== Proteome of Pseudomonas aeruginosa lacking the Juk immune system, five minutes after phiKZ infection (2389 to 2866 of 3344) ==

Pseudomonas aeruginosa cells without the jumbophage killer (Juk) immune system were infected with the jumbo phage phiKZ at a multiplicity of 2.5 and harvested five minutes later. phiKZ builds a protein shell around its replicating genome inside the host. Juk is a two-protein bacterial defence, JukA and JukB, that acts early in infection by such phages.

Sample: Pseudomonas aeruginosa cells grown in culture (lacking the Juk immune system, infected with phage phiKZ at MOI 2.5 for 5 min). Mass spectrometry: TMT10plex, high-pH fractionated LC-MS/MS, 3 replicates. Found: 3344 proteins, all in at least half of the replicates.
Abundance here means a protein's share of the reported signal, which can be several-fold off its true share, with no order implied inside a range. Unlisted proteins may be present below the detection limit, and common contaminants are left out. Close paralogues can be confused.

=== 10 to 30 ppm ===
• amiC – Aliphatic amidase expression-regulating protein
• aruI – Probable 2-ketoarginine decarboxylase AruI
• bfiS – Histidine kinase
• brlR – Transcriptional regulator BrlR
• carS – Sensor protein kinase CarS
• cat – Chloramphenicol acetyltransferase
• chpB – Probable methylesterase
• chpC – Probable chemotaxis protein
• cobD – Cobalamin biosynthesis protein CobD
• cobP – Bifunctional adenosylcobalamin biosynthesis protein CobP
• corA – Magnesium/cobalt transport protein
• cyaB – CyaB
• desB – Acyl-CoA delta-9-desaturase, DesB
• dtd – D-aminoacyl-tRNA deacylase
• dusB – tRNA-dihydrouridine synthase B
• exsC – Transcriptional anti-antiactivator ExsC
• fleS – Sensor protein kinase FleS
• folA – Dihydrofolate reductase
• gcvH1 – Glycine cleavage system H protein 1
• glmR – GlmR transcriptional regulator
• glpT – Glycerol-3-phosphate transporter
• hcnC – Hydrogen cyanide synthase subunit HcnC
• holC – DNA polymerase III subunit chi
• hutG – N-formylglutamate deformylase
• L7SZ11 – PHIKZ115.2
• lipB – Octanoyltransferase
• liuR – Regulator of liu genes
• lpxH – UDP-2,3-diacylglucosamine hydrolase
• moeA2 – Molybdopterin molybdenumtransferase
• mttC – Secretion protein MttC
• mucR – Bifunctional diguanylate cyclase/cyclic di-GMP phosphodiesterase MucR
• murU – N-acetylmuramate alpha-1-phosphate uridylyltransferase
• nalC – NalC
• nhaP2 – K(+)/H(+) antiporter NhaP2
• np20 – Transcriptional regulator np20
• nudJ – Phosphatase NudJ
• nuoN – NADH-quinone oxidoreductase subunit N
• PA0007 – Cytochrome c domain-containing protein
• PA0115 – N-acetyltransferase domain-containing protein
• PA0121 – HTH gntR-type domain-containing protein
• PA0167 – Probable transcriptional regulator
• PA0172 – HAMP domain-containing protein
• PA0182 – Probable short-chain dehydrogenase
• PA0243 – Probable transcriptional regulator
• PA0308 – Hydrolase_4 domain-containing protein
• PA0310 – Fe2OG dioxygenase domain-containing protein
• PA0338 – Diguanylate cyclase
• PA0502 – Probable biotin biosynthesis protein bioH
• PA0536 – TPM_phosphatase domain-containing protein
• PA0549 – ParB domain-containing protein
• PA0562 – Probable hydrolase
• PA0571 – DUF4375 domain-containing protein
• PA0598 – J domain-containing protein
• PA0601 – Probable two-component response regulator
• PA0633 – Phage tail protein
• PA0743 – NAD-dependent L-serine dehydrogenase
• PA0787 – ATPase_AAA_core domain-containing protein
• PA0797 – Probable transcriptional regulator
• PA0820 – HNH domain-containing protein
• PA0860 – Probable ATP-binding/permease fusion ABC transporter
• PA0861 – EAL domain-containing protein
• PA0906 – Probable transcriptional regulator
• PA0915 – DUF1456 family protein
• PA0981 – Lipoprotein
• PA1066 – Probable short-chain dehydrogenase
• PA1075 – DUF2288 domain-containing protein
• PA1198 – NlpC/P60 domain-containing protein
• PA1201 – Probable transcriptional regulator
• PA1203 – Redox protein
• PA1226 – Probable transcriptional regulator
• PA1283 – Probable transcriptional regulator
• PA1287 – Glutathione peroxidase
• PA1330 – Probable short-chain dehydrogenase
• PA1370 – DUF4209 domain-containing protein
• PA1377 – N-acetyltransferase domain-containing protein
• PA1405 – DNA helicase
• PA1451 – TPM_phosphatase domain-containing protein
• PA1488 – Pyr_redox_2 domain-containing protein
• PA1516 – 2-oxo-4-hydroxy-4-carboxy-5-ureidoimidazoline decarboxylase
• PA1539 – HTH tetR-type domain-containing protein
• PA1558 – Alpha/beta hydrolase
• PA1576 – Probable 3-hydroxyisobutyrate dehydrogenase
• PA1593 – 4HBT domain-containing protein
• PA1594 – 4HBT domain-containing protein
• PA1622 – Probable hydrolase
• PA1640 – PNPLA domain-containing protein
• PA1641 – Lipoprotein
• PA1655 – Probable glutathione S-transferase
• PA1663 – Probable transcriptional regulator
• PA1745 – Lipoprotein
• PA1755 – Glutaredoxin domain-containing protein
• PA1824 – Probable membrane transporter protein
• PA1839 – Probable RNA methyltransferase PA1839
• PA1840 – DUF1883 domain-containing protein
• PA1934 – DUF4354 family protein
• PA1997 – Probable AMP-binding enzyme
• PA2004 – Transporter
• PA2116 – Putative hydro-lyase PA2116
• PA2190 – Glucose starvation-inducible protein B
• PA2196 – Probable transcriptional regulator
• PA2229 – MOSC domain-containing protein
• PA2271 – Acetyltransferase PA2271
• PA2301 – tRNA_edit domain-containing protein
• PA2328 – ABC transporter substrate-binding protein
• PA2329 – Probable ATP-binding component of ABC transporter
• PA2353 – Cell division protein ZapE
• PA2363 – Type VI secretion system baseplate subunit TssK
• PA2459 – Conserved domain protein
• PA2464 – Oxidoreductase
• PA2535 – Probable oxidoreductase
• PA2543 – Translocation and assembly module subunit TamA
• PA2601 – Probable transcriptional regulator
• PA2683 – Probable serine/threonine dehydratase, degradative
• PA2720 – SAM-dependent methyltransferase
• PA2789 – DUF4131 domain-containing protein
• PA2834 – Probable transcriptional regulator
• PA2883 – DUF2897 family protein
• PA2894 – Translation initiation factor 2
• PA2942 – Probable magnesium chelatase
• PA2956 – Radical SAM core domain-containing protein
• PA3012 – DUF1653 domain-containing protein
• PA3087 – Metallophos domain-containing protein
• PA3091 – Chromosome partitioning protein ParA
• PA3196 – DUF4262 domain-containing protein
• PA3230 – GNAT family N-acetyltransferase
• PA3272 – Probable ATP-dependent DNA helicase
• PA3289 – 3-isopropylmalate dehydratase
• PA3322 – HTH merR-type domain-containing protein
• PA3423 – Probable transcriptional regulator
• PA3426 – Probable enoyl CoA-hydratase/isomerase
• PA3458 – Probable transcriptional regulator
• PA3461 – Osmoprotectant NAGGN system M42 family peptidase
• PA3526 – Probable outer membrane protein
• PA3668 – SufE domain-containing protein
• PA3679 – Cytochrome P450
• PA3682 – Isocitrate lyase/phosphoenolpyruvate mutase family protein
• PA3689 – Probable transcriptional regulator
• PA3695 – Hydrolase_4 domain-containing protein
• PA3717 – Peptidyl-prolyl cis-trans isomerase
• PA3732 – DUF2170 family protein
• PA3794 – MFS transporter
• PA3842 – Probable chaperone
• PA3852 – GST N-terminal domain-containing protein
• PA3923 – DUF1302 domain-containing protein
• PA4058 – Lipoprotein
• PA4060 – Methyltransferase domain-containing protein
• PA4118 – Periplasmic protein-like protein
• PA4332 – GGDEF domain-containing protein
• PA4381 – Probable two-component response regulator
• PA4398 – Histidine kinase
• PA4455 – Intermembrane phospholipid transport system permease protein MlaE
• PA4488 – DUF2300 domain-containing protein YfaQ
• PA4506 – Probable ATP-binding component of ABC dipeptide transporter
• PA4579 – DUF4105 domain-containing protein
• PA4656 – TIGR01777 family protein
• PA4659 – Probable transcriptional regulator
• PA4702 – Pentapeptide repeat-containing protein
• PA4827 – Arylamine N-acetyltransferase
• PA4923 – Cytokinin riboside 5'-monophosphate phosphoribohydrolase
• PA4965 – TIGR02281 family clan AA aspartic protease
• PA5017 – EAL domain-containing protein
• PA5104 – HutD family protein
• PA5108 – SmpA_OmlA domain-containing protein
• PA5135 – Divergent polysaccharide deacetylase family protein
• PA5158 – Probable outer membrane protein
• PA5233 – Flagellar protein FliL
• PA5236 – Probable aromatic hydrocarbon reductase
• PA5251 – Small-conductance mechanosensitive channel
• PA5347 – Helicase
• PA5363 – Peptidase M23
• PA5371 – HotDog ACOT-type domain-containing protein
• PA5430 – Sulf_transp domain-containing protein
• PA5474 – Probable metalloprotease
• PA5488 – Endo/exonuclease/phosphatase domain-containing protein
• PA5504 – D-methionine ABC transporter membrane protein
• PA5524 – Probable short-chain dehydrogenase
• PA5545 – C4-dicarboxylate ABC transporter
• pcaB – 3-carboxy-cis,cis-muconate cycloisomerase
• pchC – Pyochelin biosynthetic protein PchC
• pcpS – Enterobactin synthase component D
• pcrH – Regulatory protein PcrH
• pdxA – 4-hydroxythreonine-4-phosphate dehydrogenase
• pelC – PelC
• phhA – Phenylalanine-4-hydroxylase
• phnC1 – Phosphonates import ATP-binding protein PhnC 1
• phr – Deoxyribodipyrimidine photolyase
• phuR – Heme/hemoglobin uptake outer membrane receptor PhuR
• pilI – Protein PilI
• pilK – Protein-glutamate O-methyltransferase
• pldA – Phospholipase D
• plsX – Phosphate acyltransferase
• pmpM – Multidrug resistance protein PmpM
• prtR – HTH-type transcriptional regulator PrtR
• pslA – PslA
• pslH – PslH
• pslI – PslI
• pslL – Acyl_transf_3 domain-containing protein
• pys2 – Pyocin-S2
• Q8SCV8 – PHIKZ204
• Q8SCY2 – PHIKZ180
• Q8SD29 – PHIKZ133
• Q8SD66 – PHIKZ096
• Q8SDB1 – PHIKZ051
• Q8SDD0 – PHIKZ032
• Q8SDF0 – PHIKZ012
• Q8SDF1 – PHIKZ011
• rhlR – HTH-type quorum-sensing regulator RhlR
• rlmF – Ribosomal RNA large subunit methyltransferase F
• rtcR – Transcriptional regulator RtcR
• ruvC – Crossover junction endodeoxyribonuclease RuvC
• sbcD – Nuclease SbcCD subunit D
• sdaA – L-serine dehydratase
• str – Streptomycin 3''-phosphotransferase
• tonB – Protein TonB
• ubiX – Flavin prenyltransferase UbiX
• usg – USG-1 protein homolog
• wspB – CheW-like domain-containing protein
• xcpS – Type II secretion system protein F
• znuC – Zinc import ATP-binding protein ZnuC

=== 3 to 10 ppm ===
• aceK – Isocitrate dehydrogenase kinase/phosphatase
• allA – Ureidoglycolate lyase
• ambC – AmbC
• amiR – Aliphatic amidase regulator
• ampG – AmpG
• arnA – Bifunctional polymyxin resistance protein ArnA
• bauD – Probable GABA permease
• bioD – ATP-dependent dethiobiotin synthetase BioD
• bphP – Bacteriophytochrome
• cdsA – Phosphatidate cytidylyltransferase
• cheB3 – Protein-glutamate methylesterase/protein-glutamine glutaminase 3
• cifR – CifR
• clpS – ATP-dependent Clp protease adapter protein ClpS
• cmaX – Divalent cation transporter CmaX
• cmoM – tRNA 5-carboxymethoxyuridine methyltransferase
• cobB – Hydrogenobyrinate a,c-diamide synthase
• cyaA – Adenylate cyclase
• dauR – Transcriptional regulator DauR
• dctQ – C4-dicarboxylate TRAP transporter small permease protein DctQ
• dgcA – DgcA, Dimethylglycine catabolism
• earP – Protein-arginine rhamnosyltransferase
• eutB – Ethanolamine ammonia-lyase large subunit
• ftsL – Cell division protein FtsL
• gbuR – GbuR
• gluQ – Glutamyl-Q tRNA(Asp) synthetase
• grx – Glutaredoxin
• hudA – Pyrrole-2-carboxylic acid decarboxylase
• ihfB – Integration host factor subunit beta
• inh – Proteinase inhibitor
• L7SZ40 – PHIKZ286.1
• lecA – PA-I galactophilic lectin
• mexE – Resistance-Nodulation-Cell Division (RND) multidrug efflux membrane fusion protein MexE
• mgtA – Magnesium-transporting ATPase, P-type 1
• moaA2 – GTP 3',8-cyclase 2
• mobA – Molybdenum cofactor guanylyltransferase
• modA – Tungstate/molybdate/chromate-binding protein ModA
• modC – Molybdenum import ATP-binding protein ModC
• mtgA – Biosynthetic peptidoglycan transglycosylase
• mtr – Aromatic amino acid permease
• mvfR – Multiple virulence factor regulator MvfR
• narK2 – Nitrate/nitrite transporter
• PA0064 – DUF998 domain-containing protein
• PA0068 – DNA-binding protein
• PA0072 – MacB_PCD domain-containing protein
• PA0076 – Type VI secretion system-associated protein TagF
• PA0118 – 2-hydroxychromene-2-carboxylate isomerase
• PA0284 – DUF2292 domain-containing protein
• PA0345 – DUF2868 domain-containing protein
• PA0364 – Probable oxidoreductase
• PA0367 – Probable transcriptional regulator
• PA0436 – Probable transcriptional regulator
• PA0467 – GST N-terminal domain-containing protein
• PA0468 – Virginiamycin B lyase
• PA0478 – Probable N-acetyltransferase
• PA0533 – Probable transcriptional regulator
• PA0565 – CMD domain-containing protein
• PA0569 – SMI1/KNR4 family protein
• PA0618 – Probable bacteriophage protein
• PA0620 – Probable bacteriophage protein
• PA0624 – Phage tail assembly protein
• PA0656 – Probable HIT family protein
• PA0658 – Probable short-chain dehydrogenase
• PA0736 – DUF2157 domain-containing protein
• PA0754 – Tricarboxylic transport membrane protein
• PA0784 – Probable transcriptional regulator
• PA0855 – DUF2804 domain-containing protein
• PA0859 – DSBA domain-containing protein
• PA0925 – META domain-containing protein
• PA1006 – UPF0033 domain-containing protein
• PA1016 – Thiolase_C domain-containing protein
• PA1035 – WHy domain-containing protein
• PA1040 – Class I SAM-dependent methyltransferase
• PA1056 – Probable NADH dehydrogenase
• PA1057 – Na+/H+ antiporter subunit E
• PA1090 – NTP_transf_3 domain-containing protein
• PA1096 – Flagellar protein FliT
• PA1115 – Sulfatase domain-containing protein
• PA1140 – (S)-ureidoglycine aminohydrolase
• PA1158 – Histidine kinase
• PA1166 – DLH domain-containing protein
• PA1204 – NAD(P)H-dependent FMN reductase PA1204
• PA1205 – Putative quercetin 2,3-dioxygenase PA1205
• PA1225 – Probable NAD(P)H dehydrogenase
• PA1240 – Probable enoyl-CoA hydratase/isomerase
• PA1263 – HTH cro/C1-type domain-containing protein
• PA1269 – Probable transcriptional regulator
• PA1285 – Probable transcriptional regulator
• PA1290 – Probable transcriptional regulator
• PA1299 – UPF0260 protein PA1299
• PA1309 – Probable transcriptional regulator
• PA1336 – Histidine kinase
• PA1340 – Amino acid ABC transporter membrane protein
• PA1341 – Amino acid ABC transporter membrane protein
• PA1367 – PhzF family phenazine biosynthesis protein
• PA1371 – DUF2290 domain-containing protein
• PA1396 – Histidine kinase
• PA1398 – Lipoprotein
• PA1425 – Probable ATP-binding component of ABC transporter
• PA1429 – Probable cation-transporting P-type ATPase
• PA1465 – DUF2802 domain-containing protein
• PA1466 – Glutathione S-transferase
• PA1487 – Probable carbohydrate kinase
• PA1500 – Probable oxidoreductase
• PA1509 – Tli4_C domain-containing protein
• PA1517 – NodB homology domain-containing protein
• PA1518 – 5-hydroxyisourate hydrolase
• PA1535 – Probable acyl-CoA dehydrogenase
• PA1600 – Probable cytochrome c
• PA1630 – Probable transcriptional regulator
• PA1648 – Probable oxidoreductase
• PA1649 – Probable short-chain dehydrogenase
• PA1662 – Probable ClpA/B-type protease
• PA1673 – Bacteriohemerythrin
• PA1759 – Probable transcriptional regulator
• PA1811 – Probable solute-binding protein
• PA1817 – SnoaL-like domain-containing protein
• PA1859 – Probable transcriptional regulator
• PA1890 – Probable glutathione S-transferase
• PA1940 – Catalase domain-containing protein
• PA1994 – Transcriptional regulator
• PA2021 – DUF3203 domain-containing protein
• PA2028 – Probable transcriptional regulator
• PA2032 – Probable transcriptional regulator
• PA2049 – Isoleucyl-tRNA synthetase
• PA2082 – Probable transcriptional regulator
• PA2115 – Probable transcriptional regulator
• PA2146 – Putative virulence-regulating protein PA2146
• PA2230 – SLT_4 domain-containing protein
• PA2332 – Probable transcriptional regulator
• PA2408 – Probable ATP-binding component of ABC transporter
• PA2449 – Probable transcriptional regulator
• PA2454 – Methyltransf_25 domain-containing protein
• PA2502 – Protein kinase domain-containing protein
• PA2527 – Probable Resistance-Nodulation-Cell Division (RND) efflux transporter
• PA2538 – DUF3329 domain-containing protein
• PA2550 – Probable acyl-CoA dehydrogenase
• PA2551 – Probable transcriptional regulator
• PA2555 – Probable AMP-binding enzyme
• PA2557 – Probable AMP-binding enzyme
• PA2695 – DUF1615 domain-containing protein
• PA2736 – HTH marR-type domain-containing protein
• PA2761 – Lipoprotein
• PA2792 – Signal peptide protein
• PA2794 – Pseudaminidase
• PA2801 – Acyl-CoA thioesterase
• PA2802 – Probable transcriptional regulator
• PA2816 – DUF2756 domain-containing protein
• PA2824 – Histidine kinase
• PA2909 – Cobalt-precorrin-6A reductase
• PA2913 – Fe/B12 periplasmic-binding domain-containing protein
• PA2943 – Phospho-2-dehydro-3-deoxyheptonate aldolase
• PA2949 – Probable lipase
• PA2954 – DUF1285 domain-containing protein
• PA3009 – ABC transporter ATP-binding protein
• PA3016 – DUF2509 family protein
• PA3034 – Probable transcriptional regulator
• PA3042 – Inner membrane protein YqjK
• PA3053 – Probable hydrolytic enzyme
• PA3135 – Probable transcriptional regulator
• PA3157 – Probable acetyltransferase
• PA3238 – AB hydrolase-1 domain-containing protein
• PA3240 – Putative quercetin 2,3-dioxygenase PA3240
• PA3250 – ABC transporter substrate-binding protein
• PA3260 – Probable transcriptional regulator
• PA3317 – Outer membrane lipoprotein
• PA3398 – Probable transcriptional regulator
• PA3427 – Probable short-chain dehydrogenase
• PA3660 – Probable sodium/hydrogen antiporter
• PA3670 – ABC_transp_aux domain-containing protein
• PA3676 – Probable Resistance-Nodulation-Cell Division (RND) efflux transporter
• PA3748 – HlyC/CorC family transporter
• PA3759 – Probable aminotransferase
• PA3871 – Probable peptidyl-prolyl cis-trans isomerase, PpiC-type
• PA3881 – Multidrug transporter
• PA3891 – Probable ATP-binding component of ABC transporter
• PA3941 – HAD family hydrolase
• PA4010 – Putative 3-methyladenine DNA glycosylase
• PA4011 – acidPPc domain-containing protein
• PA4016 – Peptidase C13
• PA4049 – PBPb domain-containing protein
• PA4169 – Rrf2 family transcriptional regulator
• PA4200 – Lactamase_B domain-containing protein
• PA4218 – Probable transporter
• PA4291 – Enkurin domain-containing protein
• PA4319 – Stage II sporulation protein M
• PA4326 – Tetratricopeptide repeat protein
• PA4361 – Probable oxidoreductase
• PA4368 – RING-type E3 ubiquitin transferase
• PA4478 – dTTP/UTP pyrophosphatase
• PA4490 – Uncharacterized protein PA4490
• PA4513 – Probable oxidoreductase
• PA4574 – UPF0114 protein PA4574
• PA4624 – POTRA domain-containing protein
• PA4658 – DUF1722 domain-containing protein
• PA4705 – Cofac_haem_bdg domain-containing protein
• PA4709 – Probable hemin degrading factor
• PA4714 – Metal-binding protein
• PA4736 – DUF2845 domain-containing protein
• PA4766 – UPF0125 protein PA4766
• PA4788 – MaoC-like domain-containing protein
• PA4792 – GP-PDE domain-containing protein
• PA4841 – Uncharacterized Nudix hydrolase PA4841
• PA4927 – Alpha-E domain-containing protein
• PA4948 – tRNA threonylcarbamoyladenosine biosynthesis protein TsaE
• PA5028 – AAA_31 domain-containing protein
• PA5121 – Small-conductance mechanosensitive channel
• PA5149 – Oxidoreductase
• PA5151 – DUF502 domain-containing protein
• PA5188 – Probable 3-hydroxyacyl-CoA dehydrogenase
• PA5220 – Iron-containing redox enzyme family protein
• PA5228 – 5-formyltetrahydrofolate cyclo-ligase
• PA5229 – EVE domain-containing protein
• PA5269 – DUF2783 domain-containing protein
• PA5273 – TIGR04222 domain-containing membrane protein
• PA5310 – Phospholipase D family protein
• PA5404 – Lipoprotein
• PA5437 – Probable transcriptional regulator
• pabC – 4-amino-4-deoxychorismate lyase
• pchP – Phosphorylcholine phosphatase
• pcrV – Type III secretion protein PcrV
• phoB – Phosphate regulon transcriptional regulatory protein PhoB
• phoP – Two-component response regulator PhoP
• phoQ – Two-component sensor PhoQ
• polB – DNA polymerase
• pscE – Type 3 secretion system chaperone PscE
• ptxS – HTH-type transcriptional regulator PtxS
• pvdE – Pyoverdine biosynthesis protein PvdE
• pvdQ – Acyl-homoserine lactone acylase PvdQ
• Q8SCN3 – PHIKZ279
• Q8SCQ7 – PHIKZ255
• Q8SCR4 – PHIKZ248
• Q8SCW8 – PHIKZ194
• Q8SCZ0 – PHIKZ172
• Q8SCZ2 – PHIKZ170
• Q8SD33 – PHIKZ129
• Q8SD43 – PHIKZ119
• Q8SD59 – PHIKZ103
• Q8SD70 – PHIKZ092
• Q8SD75 – PHIKZ087
• Q8SD78 – PHIKZ084
• Q8SD82 – PHIKZ080
• Q8SDD5 – PHIKZ027
• rmd – GDP-6-deoxy-D-mannose reductase
• rocA1 – Two-component response regulator RocA1
• roxS – Histidine kinase
• rtcA – RNA 3'-terminal phosphate cyclase
• selB – Selenocysteine-specific elongation factor
• sfsA – Sugar fermentation stimulation protein homolog
• toxR – Exotoxin A regulatory protein
• trpI – HTH-type transcriptional regulator TrpI
• tse2 – Toxin Tse2
• tse6 – NAD(P)(+) glycohydrolase toxin Tse6
• tusC – Protein TusC homolog
• wspD – CheW-like domain-containing protein
• wzt – ABC subunit of A-band LPS efflux transporter
• xcpZ – Type II secretion system protein M
• xdhA – Xanthine dehydrogenase
• xdhB – Xanthine dehydrogenase
• ybeY – Endoribonuclease YbeY